PP_0613, Amidase family protein in Pseudomonas putida [Q88Q82]

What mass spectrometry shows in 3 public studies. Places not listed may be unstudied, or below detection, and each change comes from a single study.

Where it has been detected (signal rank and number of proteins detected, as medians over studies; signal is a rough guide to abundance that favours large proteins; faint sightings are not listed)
- cultured cells: #1200 of 2100 (3 studies, 1200 to 2600)

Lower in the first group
- engineered Pseudomonas putida KT2440 strain grown in M9 minimal medium | L-malate added to D-alanine vs D-alanine alone | 6.2× (n=3)
- engineered Pseudomonas putida KT2440 strain grown in M9 minimal medium | p-coumarate added to D-alanine and L-malate vs D-alanine and L-malate alone | quantified only in alanine + malate (n=3)